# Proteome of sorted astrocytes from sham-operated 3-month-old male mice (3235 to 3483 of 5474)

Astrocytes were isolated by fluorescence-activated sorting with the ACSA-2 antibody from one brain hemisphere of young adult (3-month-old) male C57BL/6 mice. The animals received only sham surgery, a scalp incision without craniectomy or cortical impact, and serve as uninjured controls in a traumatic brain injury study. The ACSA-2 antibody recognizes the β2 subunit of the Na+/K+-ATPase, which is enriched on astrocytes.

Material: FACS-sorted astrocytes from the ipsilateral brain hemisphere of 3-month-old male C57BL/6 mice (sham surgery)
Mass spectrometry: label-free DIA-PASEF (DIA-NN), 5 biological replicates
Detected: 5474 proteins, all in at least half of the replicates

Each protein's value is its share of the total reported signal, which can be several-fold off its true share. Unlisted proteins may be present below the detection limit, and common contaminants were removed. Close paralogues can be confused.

Nudt4 (Diphosphoinositol polyphosphate phosphohydrolase 2): 32 ppm; Cep85l (Centrosomal protein of 85 kDa-like): 32 ppm; Nsun2 (RNA cytosine C(5)-methyltransferase NSUN2): 32 ppm; Cnot2 (CCR4-NOT transcription complex subunit 2): 32 ppm; Scd2/Scd1/Scd3 (Stearoyl-CoA desaturase 2): 32 ppm; Stx17 (Syntaxin-17): 32 ppm; Ints12 (Integrator complex subunit 12): 32 ppm; Commd9 (COMM domain-containing protein 9): 32 ppm; Anapc4 (Anaphase-promoting complex subunit 4): 32 ppm; Las1l (Ribosomal biogenesis protein LAS1L): 32 ppm; Bicd2 (Protein bicaudal D homolog 2): 32 ppm; Mylk (Myosin light chain kinase, smooth muscle): 32 ppm; Efl1 (Elongation factor-like GTPase 1): 32 ppm; Sh3gl1 (Endophilin-A2): 32 ppm; Tecta (Alpha-tectorin): 32 ppm; Qrich1 (Transcriptional regulator QRICH1): 32 ppm; Q9D9H8 (Mitochondrial protein C2orf69 homolog): 32 ppm; Supv3l1 (ATP-dependent RNA helicase SUPV3L1, mitochondrial): 32 ppm; Cuedc2 (CUE domain-containing protein 2): 32 ppm; Kiaa0319l (Dyslexia-associated protein KIAA0319-like protein): 32 ppm.
Mpdu1 (Mannose-P-dolichol utilization defect 1 protein): 32 ppm; Pml (Protein PML): 32 ppm; Arid1b (AT-rich interactive domain-containing protein 1B): 32 ppm; Irf2bp1 (Interferon regulatory factor 2-binding protein 1): 32 ppm; Srp14 (Signal recognition particle 14 kDa protein): 32 ppm; Esyt2 (Extended synaptotagmin-2): 32 ppm; Inppl1 (Phosphatidylinositol 3,4,5-trisphosphate 5-phosphatase 2): 32 ppm; Klc4 (Kinesin light chain 4): 32 ppm; Mepce (7SK snRNA methylphosphate capping enzyme): 32 ppm; Patz1 (POZ (BTB) and AT hook-containing zinc finger 1): 32 ppm; Ap3m1 (AP-3 complex subunit mu-1): 32 ppm; Cic (Protein capicua homolog): 32 ppm; Fn3k (Fructosamine-3-kinase): 32 ppm; Parp1 (Poly [ADP-ribose] polymerase 1): 32 ppm; Map6 (Microtubule-associated protein 6): 32 ppm; Bcar1 (Breast cancer anti-estrogen resistance protein 1): 32 ppm; Pum1 (Pumilio homolog 1): 32 ppm; Smarcd1 (SWI/SNF-related matrix-associated actin-dependent regulator of chromatin subfamily D member 1): 32 ppm; RtcA (RNA 3'-terminal phosphate cyclase): 32 ppm; Gatad2a (Transcriptional repressor p66 alpha): 32 ppm.
Ndrg4 (Protein NDRG4): 32 ppm, found in 4 of 5; Fbxo38 (F-box only protein 38): 32 ppm; Wdr36 (WD repeat domain 36): 31 ppm; Ythdf2 (YTH domain-containing family protein 2): 31 ppm; Nudt19 (Acyl-coenzyme A diphosphatase NUDT19): 31 ppm; Fyco1 (FYVE and coiled-coil domain-containing protein 1): 31 ppm; Lars2 (Probable leucine--tRNA ligase, mitochondrial): 31 ppm; Fam210a (Protein FAM210A): 31 ppm; Dlgap4 (Disks large-associated protein 4): 31 ppm, found in 4 of 5; Mrps16 (Small ribosomal subunit protein bS16m): 31 ppm; Shroom2 (Protein Shroom2): 31 ppm; Rpia (Ribose-5-phosphate isomerase): 31 ppm; Ift140 (Intraflagellar transport protein 140 homolog): 31 ppm; Tbl2 (Transducin beta-like protein 2): 31 ppm; Vma22 (Vacuolar ATPase assembly protein VMA22): 31 ppm, found in 4 of 5; Afdn (Afadin): 31 ppm; Ppm1k (Protein phosphatase Mn(2+)-dependent 1K): 31 ppm; Cdk18 (Cyclin-dependent kinase 18): 31 ppm; Ndc1 (Nucleoporin NDC1): 31 ppm; Znf148 (Zinc finger protein 148): 31 ppm.
Pcbp3 (Poly(rC)-binding protein 3): 31 ppm, found in 4 of 5; Med20 (Mediator of RNA polymerase II transcription subunit 20): 31 ppm; Bag1 (BAG family molecular chaperone regulator 1): 31 ppm; Rbm15 (RNA-binding protein 15): 31 ppm; Mdp1 (Magnesium-dependent phosphatase 1): 31 ppm; Sik3 (Serine/threonine-protein kinase SIK3): 31 ppm; Ergic3 (Endoplasmic reticulum-Golgi intermediate compartment protein 3): 31 ppm; Ostf1 (Osteoclast-stimulating factor 1): 31 ppm; Nek9 (Serine/threonine-protein kinase Nek9): 31 ppm; Fads6 (Fatty acid desaturase 6): 31 ppm, found in 4 of 5; Rps29 (Small ribosomal subunit protein uS14): 31 ppm, found in 4 of 5; Fv1 (Friend virus susceptibility protein 1): 31 ppm; Psmd10 (26S proteasome non-ATPase regulatory subunit 10): 31 ppm; Wwox (WW domain-containing oxidoreductase): 31 ppm; Scrib (Protein scribble homolog): 31 ppm, found in 3 of 5; Unc119b (Protein unc-119 homolog B): 31 ppm; Exosc10 (Exosome complex component 10): 31 ppm; Adss2 (Adenylosuccinate synthetase isozyme 2): 31 ppm; Tcp11l1 (T-complex protein 11-like protein 1): 31 ppm; Pelp1 (Proline-, glutamic acid- and leucine-rich protein 1): 31 ppm.
Gorasp1 (Golgi reassembly-stacking protein 1): 31 ppm; Itpk1 (Inositol-tetrakisphosphate 1-kinase): 31 ppm; Aifm3 (Apoptosis-inducing factor 3): 31 ppm; Anln (Anillin): 31 ppm; Arhgap35 (Rho GTPase-activating protein 35): 31 ppm; Sltm (SAFB-like transcription modulator): 31 ppm; Ncoa1 (Nuclear receptor coactivator 1): 31 ppm; Mertk (Tyrosine-protein kinase Mer): 31 ppm; Dpysl5 (Dihydropyrimidinase-related protein 5): 31 ppm; Ckm (Creatine kinase M-type): 31 ppm; Cep120 (Centrosomal protein of 120 kDa): 31 ppm; Chp1 (Calcineurin B homologous protein 1): 31 ppm; Vmac (Vimentin-type intermediate filament-associated coiled-coil protein): 31 ppm; Arfrp1 (ADP-ribosylation factor-related protein 1): 31 ppm; Ing3 (Inhibitor of growth protein 3): 31 ppm; Osgep (tRNA N6-adenosine threonylcarbamoyltransferase): 31 ppm; Emc6 (ER membrane protein complex subunit 6): 31 ppm; Cab39l (Calcium-binding protein 39-like): 31 ppm; Tmem30a (Cell cycle control protein 50A): 31 ppm; Dcun1d1 (DCN1-like protein 1): 31 ppm.
Jak1 (Tyrosine-protein kinase JAK1): 31 ppm; Ensa (Alpha-endosulfine): 30 ppm; Pxn (Paxillin): 30 ppm; Rbm7 (RNA-binding protein 7): 30 ppm; Amdhd2 (N-acetylglucosamine-6-phosphate deacetylase): 30 ppm; Rsrc2 (Arginine/serine-rich coiled-coil protein 2): 30 ppm; Gpkow (G-patch domain and KOW motifs-containing protein): 30 ppm; Akap8l (A-kinase anchor protein 8-like): 30 ppm; Cyp27a1 (Sterol 26-hydroxylase, mitochondrial): 30 ppm, found in 3 of 5; Slc25a23 (Mitochondrial adenyl nucleotide antiporter SLC25A23): 30 ppm; Dap3 (Small ribosomal subunit protein mS29): 30 ppm; Itpkb (Kinase): 30 ppm; Adgrg1 (Adhesion G-protein coupled receptor G1): 30 ppm; Rhoc (Rho-related GTP-binding protein RhoC): 30 ppm, found in 4 of 5; Plcd4 (1-phosphatidylinositol 4,5-bisphosphate phosphodiesterase delta-4): 30 ppm; Vars2 (Valine--tRNA ligase, mitochondrial): 30 ppm; Akap8 (A-kinase anchor protein 8): 30 ppm; Wdr11 (WD repeat-containing protein 11): 30 ppm; Pkn2 (Serine/threonine-protein kinase N2): 30 ppm; Adam10 (Disintegrin and metalloproteinase domain-containing protein 10): 30 ppm.
Coq6 (Ubiquinone biosynthesis monooxygenase COQ6, mitochondrial): 30 ppm; Cyria (CYFIP-related Rac1 interactor A): 30 ppm; Mri1 (Methylthioribose-1-phosphate isomerase): 30 ppm; Ddc (Aromatic-L-amino-acid decarboxylase): 30 ppm; Get4 (Golgi to ER traffic protein 4 homolog): 30 ppm; Stat5b (Signal transducer and activator of transcription 5B): 30 ppm; Nudt16l1 (Tudor-interacting repair regulator protein): 30 ppm; Erbin (Erbin): 30 ppm; Adi1 (Acireductone dioxygenase): 30 ppm; Atp13a1 (Endoplasmic reticulum transmembrane helix translocase): 30 ppm; Pals1 (Protein PALS1): 30 ppm; Myo5a (Unconventional myosin-Va): 30 ppm; Pld2 (Phospholipase D2): 30 ppm; Atpaf2 (ATP synthase mitochondrial F1 complex assembly factor 2): 30 ppm; Atp2a3 (Sarcoplasmic/endoplasmic reticulum calcium ATPase 3): 30 ppm; Kif21a (Kinesin-like protein KIF21A): 30 ppm; Cul2 (Cullin-2): 30 ppm; Olfm1 (Noelin): 30 ppm; Golim4 (Golgi integral membrane protein 4): 30 ppm; Slc27a4 (Long-chain fatty acid transport protein 4): 30 ppm.
Manba (Beta-mannosidase): 30 ppm; Tubg1/Tubg2 (Tubulin gamma-1 chain): 30 ppm; Usp47 (Ubiquitin carboxyl-terminal hydrolase 47): 30 ppm; Ccny (Cyclin-Y): 30 ppm, found in 4 of 5; Atat1 (Alpha-tubulin N-acetyltransferase 1): 30 ppm, found in 4 of 5; Lpp (Lipoma-preferred partner homolog): 30 ppm; Elavl4 (ELAV-like protein 4): 30 ppm, found in 4 of 5; Ddi2 (Protein DDI1 homolog 2): 30 ppm; Uba6 (Ubiquitin-like modifier-activating enzyme 6): 30 ppm; Bnip3l (BCL2/adenovirus E1B 19 kDa protein-interacting protein 3-like): 29 ppm; Bak1 (Bcl-2 homologous antagonist/killer): 29 ppm; Washc3 (WASH complex subunit 3): 29 ppm; Aplp2 (Amyloid beta precursor like protein 2): 29 ppm; Ppil4 (Peptidyl-prolyl cis-trans isomerase-like 4): 29 ppm; Rbpms (RNA-binding protein with multiple splicing): 29 ppm, found in 4 of 5; Pdlim2 (PDZ and LIM domain protein 2): 29 ppm; Kidins220 (Kinase D-interacting substrate of 220 kDa): 29 ppm; Tapt1 (Transmembrane anterior posterior transformation protein 1): 29 ppm; Pdcl (Phosducin-like protein): 29 ppm; Ppfia1 (Ppfia1 protein): 29 ppm.
Cd9 (CD9 antigen): 29 ppm; Cntnap1 (Contactin-associated protein 1): 29 ppm; Atp9a (Probable phospholipid-transporting ATPase IIA): 29 ppm; Rela (Transcription factor p65): 29 ppm; Mthfd2l (Bifunctional methylenetetrahydrofolate dehydrogenase/cyclohydrolase 2, mitochondrial): 29 ppm, found in 3 of 5; Acad10 (Acyl-CoA dehydrogenase family member 10): 29 ppm; Chmp3 (Charged multivesicular body protein 3): 29 ppm; Gnptg (N-acetylglucosamine-1-phosphotransferase subunit gamma): 29 ppm; Mif4gd (MIF4G domain-containing protein): 29 ppm; Ap3d1 (AP-3 complex subunit delta-1): 29 ppm; Specc1l (Cytospin-A): 29 ppm, found in 4 of 5; Tut7 (Terminal uridylyltransferase 7): 29 ppm, found in 4 of 5; Sbf1 (Myotubularin-related protein 5): 29 ppm; Elp4 (Elongator complex protein 4): 29 ppm; Yipf3 (Protein YIPF3): 29 ppm; Borcs8 (BLOC-1-related complex subunit 8): 29 ppm; Rapgef2 (Rap guanine nucleotide exchange factor 2): 29 ppm, found in 4 of 5; Mtnd4 (NADH-ubiquinone oxidoreductase chain 4): 29 ppm; Dhtkd1 (2-oxoadipate dehydrogenase complex component E1): 29 ppm; Nrbp2 (Nuclear receptor-binding protein 2): 29 ppm.
Pag1 (Phosphoprotein associated with glycosphingolipid-enriched microdomains 1): 29 ppm; Oscp1 (Protein OSCP1): 29 ppm; Cavin2 (Caveolae-associated protein 2): 29 ppm; Ccdc91 (Coiled-coil domain-containing protein 91): 29 ppm, found in 4 of 5; Dcxr (L-xylulose reductase): 29 ppm; Ncor1 (Nuclear receptor corepressor 1): 29 ppm; Foxk1 (Forkhead box protein K1): 29 ppm; Cnot3 (CCR4-NOT transcription complex subunit 3): 29 ppm; Ccdc134 (Coiled-coil domain-containing protein 134): 29 ppm; Rnf220 (E3 ubiquitin-protein ligase Rnf220): 29 ppm; Cul4b (Cullin-4B): 29 ppm; Cryl1 (Lambda-crystallin homolog): 29 ppm; Gfus (GDP-L-fucose synthase): 29 ppm; Fut9 (4-galactosyl-N-acetylglucosaminide 3-alpha-L-fucosyltransferase 9): 29 ppm; Pla2g15 (Lysosomal phospholipase A and acyltransferase): 29 ppm; Wdr37 (WD repeat-containing protein 37): 29 ppm; Vps13c (Intermembrane lipid transfer protein VPS13C): 29 ppm; Rad50 (DNA repair protein RAD50): 29 ppm; Gjc2 (Gap junction gamma-2 protein): 29 ppm; Pnkd (Probable thioesterase PNKD): 29 ppm.
Slc44a2 (Choline transporter-like protein 2): 29 ppm; Mettl3 (N(6)-adenosine-methyltransferase catalytic subunit METTL3): 29 ppm; Stx1a (Syntaxin-1A): 28 ppm; Cobll1 (Cordon-bleu protein-like 1): 28 ppm; Crnkl1 (Crooked neck-like protein 1): 28 ppm; Zdhhc17 (Palmitoyltransferase ZDHHC17): 28 ppm; Ubac2 (Ubiquitin-associated domain-containing protein 2): 28 ppm; Ube2d1 (Ubiquitin-conjugating enzyme E2 D1): 28 ppm, found in 4 of 5; Xab2 (Pre-mRNA-splicing factor SYF1): 28 ppm; Aars2 (Alanine--tRNA ligase, mitochondrial): 28 ppm, found in 4 of 5; Gfm2 (Ribosome-releasing factor 2, mitochondrial): 28 ppm; Wdr48 (WD repeat-containing protein 48): 28 ppm; Trim33 (E3 ubiquitin-protein ligase TRIM33): 28 ppm; Galns (N-acetylgalactosamine-6-sulfatase): 28 ppm; Rbfox2 (RNA binding protein fox-1 homolog 2): 28 ppm; Tmem106b (Transmembrane protein 106B): 28 ppm; Dzank1 (Double zinc ribbon and ankyrin repeat-containing protein 1): 28 ppm, found in 4 of 5; Elmo1 (Engulfment and cell motility protein 1): 28 ppm; Sptan1 (Spectrin alpha chain, non-erythrocytic 1): 28 ppm; Rab12 (Ras-related protein Rab-12): 28 ppm.
Papss2 (Bifunctional 3'-phosphoadenosine 5'-phosphosulfate synthase 2): 28 ppm; Agps (Alkyldihydroxyacetonephosphate synthase, peroxisomal): 28 ppm; Dars2 (Aspartate--tRNA ligase, mitochondrial): 28 ppm; Clstn3 (Calsyntenin-3): 28 ppm; Lmf1 (Lipase maturation factor 1): 28 ppm; Sgip1 (SH3-containing GRB2-like protein 3-interacting protein 1): 28 ppm; Cyp46a1 (Cholesterol 24-hydroxylase): 28 ppm; Srpra (Signal recognition particle receptor subunit alpha): 28 ppm; Eef1akmt2 (EEF1A lysine methyltransferase 2): 28 ppm; Lcmt1 (Leucine carboxyl methyltransferase 1): 28 ppm; Trim36 (E3 ubiquitin-protein ligase Trim36): 28 ppm, found in 4 of 5; Dhx36 (ATP-dependent DNA/RNA helicase DHX36): 28 ppm; Elp1 (Elongator complex protein 1): 28 ppm; Ubfd1 (Ubiquitin domain-containing protein UBFD1): 28 ppm; Mapk10 (Mitogen-activated protein kinase 10): 28 ppm; Cdr2l (Cerebellar degeneration-related protein 2-like): 28 ppm; Impact (Protein IMPACT): 28 ppm; Qrsl1 (Glutamyl-tRNA(Gln) amidotransferase subunit A, mitochondrial): 28 ppm; Txlna (Alpha-taxilin): 28 ppm; Fto (Alpha-ketoglutarate-dependent dioxygenase FTO): 28 ppm.
Mob2 (MOB kinase activator 2): 28 ppm, found in 4 of 5; Atxn1 (Ataxin-1): 28 ppm; Agpat1 (1-acyl-sn-glycerol-3-phosphate acyltransferase alpha): 28 ppm, found in 4 of 5; Cox7b (Cytochrome c oxidase subunit 7B, mitochondrial): 28 ppm, found in 3 of 5; Naprt (Nicotinate phosphoribosyltransferase): 28 ppm; Rab28 (Ras-related protein Rab-28): 28 ppm; Bod1 (Biorientation of chromosomes in cell division protein 1): 28 ppm; Brd3 (Bromodomain-containing protein 3): 28 ppm; Polb (DNA polymerase beta): 28 ppm.